TG O-14:1_18:1_18:1

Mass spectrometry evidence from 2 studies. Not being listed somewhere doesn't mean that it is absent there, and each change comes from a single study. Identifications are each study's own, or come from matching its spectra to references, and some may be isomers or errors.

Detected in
  bone (Homo sapiens): 1 study
  brown adipose tissue (Mus musculus): 1 study

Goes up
  Fads2 knockout vs wild type [brown adipose tissue of 8-10 week old male C57BL/6J mice]: 1.9× (n=3)